Polr3k DNA-directed RNA polymerase III subunit RPC10, Mus musculus [Q9CQZ7]

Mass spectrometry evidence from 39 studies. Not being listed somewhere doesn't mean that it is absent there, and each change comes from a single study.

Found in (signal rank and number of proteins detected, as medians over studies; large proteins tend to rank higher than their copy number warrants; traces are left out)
• embryonic fibroblasts	#3300 of 8200 (3 studies, 3200 to 5400)
• spinal cord stem cell cultures	#3200 of 7700 (1 study)
• testis	#3700 of 8600 (1 study)
• hepatoma cells	#4100 of 8600 (1 study)
• microglia	#3800 of 7000 (1 study)
• pluripotent stem cells	#3800 of 7000 (1 study)
• spermatogonia	#3100 of 4600 (1 study)
• glomerulus	#4100 of 7400 (2 studies, 2500 to 5700)
• small cell lung cancer cells	#3800 of 5700 (1 study)
• primary myoblasts	#3900 of 6000 (1 study)
• RAW264.7 cells	#4000 of 6200 (1 study)
• BMA3.1A7 cells	#3900 of 5500 (1 study)
• BV-2 cells	#4700 of 8100 (1 study)
• immortalized bone marrow-derived macrophages	#4200 of 6300 (1 study)
• kidney	#4500 of 6800 (1 study)
• embryonic stem cells	#4600 of 7200 (2 studies, 3800 to 5300)
• CD8+ T cells	#4700 of 7500 (2 studies, 4200 to 5300)
• Hepa 1-6 cells	#4900 of 7800 (1 study)
• bone marrow inflammatory monocytes	#4600 of 6700 (1 study)
• posterior presomitic mesoderm	#5000 of 7800 (1 study)
• somites	#5100 of 7800 (1 study)
• kidney glomerulus	#5500 of 8800 (1 study)
• anterior presomitic mesoderm	#5200 of 7800 (1 study)
• neuroblastoma tumor	#5600 of 8200 (2 studies, 4100 to 7000)
• blood progenitor cells	#5700 of 8300 (1 study)
• glomeruli	#6400 of 9700 (1 study)

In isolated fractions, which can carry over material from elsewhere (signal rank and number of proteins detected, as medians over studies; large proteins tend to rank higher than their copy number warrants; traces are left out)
• RAW264.7 cells, phagosomes	#410 of 2800 (1 study)
• embryonic stem cells, chromatin	#1500 of 7900 (1 study)

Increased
• LPS + IL-4 stimulation vs naive [primary B cells from mouse lymph nodes, activated in culture]: 3.3x (n=3)
• LPS and IL-4 (24 h) vs naive [CD19+ B cells sorted from lymph nodes of adult C57BL/6 mice]: 1.6x (n=3)
• CD3/CD28 stimulation for 48 h vs not stimulated, Foxk1 knockout [CD8+ T cells from wild-type mice]: 2.1x (n=4)
• day 3 vs day 0 of reprogramming, CYLD-deficient [mouse embryonic fibroblasts and early iPSC colonies during reprogramming with Yamanaka factors]: 1.6x (n=3)
• 48 h of epiblast-like cell induction vs untreated [mouse embryonic stem cells (E14TG2a) differentiated towards epiblast-like cells]: 2x (n=4)
• 120 h vs 0 h [mouse embryonic stem cell-derived gastruloids]: 1.7x (n=3)

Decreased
• Myc knockout vs control [splenic follicular B cells from mice, sorted and activated in culture with anti-IgM and IL-4 for 24 h]: 1.7x (n=3)
• anti-CD40 (40 h) vs naive [B cells purified from lymph nodes of adult C57BL/6 mice]: 1.9x (n=3)
• Elp3 knockout vs control, both with 50 nM rapamycin [mouse EPP2 pancreatic cancer cells with doxycycline-induced Cas9]: 1.9x (n=5)
• 4 weeks vs 1 week of age [kidney of C57BL/6J mice]: 2.3x (n=10)
• 4F mini-oocytes (day 21) vs in vivo fully grown oocytes [oocyte-like cells (mini-oocytes) induced in culture from mouse embryonic stem cells vs fully grown oocytes collected from ovaries of mice]: 3.7x (n=3)
• IFN-γ and LPS (24 h) vs untreated [mouse RAW264.7 macrophage cell line]: 2.2x (n=3, technical repeats)
• IFN-γ activation vs resting [phagosomes isolated from RAW264.7 mouse macrophages]: 6.1x (n=3)
• zygotene vs leptotene spermatocytes [sorted male germ cells from mouse testis]: 2x (n=3)

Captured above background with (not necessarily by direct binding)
• poly(A:U) vs poly(U) [nucleic acid affinity pull-downs from lysates of mouse RAW 264.7 macrophages]: quantified only in poly(A:U) (n=4)